# Lipids of the Syrian hamster brain in euthermic state (negative-ion mode)

Lipids were extracted from whole right brain hemispheres of adult male Syrian hamsters kept at normal body temperature. These euthermic animals serve as the control for a study of hibernation. Extracts were analysed by reversed-phase liquid chromatography with high-resolution tandem mass spectrometry in negative-ion mode, which favours acidic phospholipids, free fatty acids, ceramides and sulfatides.

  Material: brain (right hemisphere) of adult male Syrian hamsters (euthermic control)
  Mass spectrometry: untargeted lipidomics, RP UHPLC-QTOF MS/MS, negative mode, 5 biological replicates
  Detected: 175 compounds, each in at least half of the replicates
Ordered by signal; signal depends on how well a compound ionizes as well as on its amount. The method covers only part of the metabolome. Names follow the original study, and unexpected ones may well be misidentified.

  Cer 18:1;O2/18:0
  FA 20:4
  Cer 18:2;O2/18:0
  FA 22:6
  PI 18:0_20:4
  Cer 18:2;O2/24:0
  Cer 42:1;O3
  PG 18:0_20:4
  PS 40:6
  PS 18:0_22:6
  SHexCer 42:2;O2
  PE O-18:2_18:1
  SHexCer 40:0;O2
  Cer 18:1;O2/20:0
  FA 20:1
  PE 16:0_22:4
  Cer 18:1;O2/16:0
  PG 18:1_18:1
  HexCer 18:1;O2/24:0
  PE O-18:2_20:1
  FA 22:4
  PE O-18:1_20:4
  PE O-16:1_20:1
  SHexCer 42:1;O2
  PE O-18:1_22:6
  PE O-16:1_22:6
  PE 18:1_22:0
  PE O-18:1_20:3
  FA 18:2
  SHexCer 36:1;O2
  PC 18:0_20:4;O
  PE 20:1_24:2
  Cer 18:2;O2/20:0
  Cer 18:2;O2/22:0
  PE O-16:1_20:4
  PE O-16:0_18:1
  PE O-18:1_20:1
  PA 16:0_18:0
  DG 18:0_20:4
  PG 16:0_18:1
  FA 16:1
  PE 18:0_22:4
  PS 18:0_18:1
  PS 20:3_22:6
  PE 18:1_22:1
  PG 18:0_22:6
  Cer 18:1;O2/24:2
  HexCer 18:0;O2/20:0
  HexCer 18:2;O2/22:0
  Cer 38:1;O3
  PE 16:0_20:4
  HexCer 18:1;O2/22:0
  PI 16:0_20:4
  PS 16:0_18:1
  FA 20:2
  PS 18:1_18:1
  Cer 40:1;O3
  HexCer 18:0;O2/24:0
  PE O-16:1_22:4
  PE O-18:2_22:1
  PS 20:0_18:1
  Cer 18:0;O2/18:0
  FA 22:1
  Cer 18:0;O2/24:0;O
  Cer 18:2;O2/16:0
  HexCer 18:1;O2/23:0
  SHexCer 40:2;O2
  Cer 18:0;O2/24:1
  PE 18:0_22:5
  PC O-18:0_18:0
  SHexCer 42:0;O2
  PS 18:1_22:1
  PS 38:5
  Cer 18:2;O2/26:0
  FA 20:3
  Cer 18:2;O2/23:0
  PG 18:0_18:1
  Cer 18:1;O2/19:0
  FA 17:1
  FA 22:2
  PC O-16:0_18:1
  PS 38:1
  HexCer 18:2;O2/23:0
  Cer 18:1;O2/24:0
  Cer 18:1;O2/17:0
  Cer 18:0;O2/22:0;O
  PI 18:0_18:1
  SHexCer 36:0;O2
  HexCer 18:1;O2/26:0
  Cer 18:1;O2/22:0
  DG 42:5
  PI 16:0_18:1
  PE O-20:2_22:1
  DG 16:0_20:4
  Cer 18:1;O2/23:0
  PE O-18:2_21:0
  PS 40:4
  Cer 18:0;O2/21:1
  DG 16:1_18:0
  PE O-18:1_19:1
  PG 16:0_20:4
  FA 18:0;O
  Cer 16:2;O2/24:0;O
  FA 22:3
  Cer 18:0;O2/21:0
  Cer 38:0;O3
  HexCer 18:2;O2/26:0
  PE O-18:1_22:1
  Cer 18:0;O2/22:0
  PI 36:2
  FA 20:3;O2
  Cer 52:0;O3
  PE O-17:0_18:2
  FA 19:1
  FA 24:1
  DG 18:0_18:1
  FA 19:0
  FA 18:2;O
  Cer 18:2;O2/21:0
  FA 23:0
  PI 18:0_22:6
  Cer 48:0;O3
  Cer 18:1;O2/26:0
  PS 16:0_20:4
  PI 16:0_22:6
  FA 26:6
  PC O-18:1_18:1
  FA 20:4;O
  FA 15:0
  SHexCer d36:2
  FA 24:2
  PS 38:4
  FA 21:0
  PE 18:1_19:2
  Cer 20:0;O2/26:0;O
  Cer 18:2;O2/19:0
  PI 16:0_16:0
  FA 23:1
  Cer 18:1;O2/14:0
  Cer 47:0;O3
  SHexCer 34:1;O2
  Cer 18:0;O2/23:0
  PA 16:1_18:0
  FA 16:1;O
  Cer 18:0;O2/16:0
  HexCer 18:2;O2/18:0
  FA 21:0;O
  Cer 45:0;O3
  Cer 41:3;O2
  FA 20:2;O2
  LPI 18:0
  PG 16:0_16:0
  FA 20:3;O
  FA 21:1
  DG 18:0_22:6
  Cer 18:0;O2/26:0
  LPS 18:0
  DG 34:0
  FA 15:1
  Cer 58:1;O3
  FA 16:0;O
  Cer 54:0;O3
  LPS 18:1
  FA 17:0;(2OH)
  FA 20:1;O
  PE 16:0_16:1
  PE 18:1_18:1;O
  FA 18:1;O2
  FA 17:1;O
  LPG 18:1
  LPMeOH 18:0
  LPE 20:0
  LPMeOH 18:1
  LPMeOH 16:0
  PA 18:0_18:1

Ceramides, free arachidonic (20:4) and docosahexaenoic (22:6) acids, and arachidonoyl phosphatidylinositol lead the list. Ether-linked PE (plasmalogen) species and sulfatides (SHexCer) are prominent, as expected for myelin-rich brain tissue. Free polyunsaturated fatty acids can rise quickly after death through phospholipase activity, so their levels partly reflect handling. Choline lipids are underrepresented because negative-ion mode detects them poorly.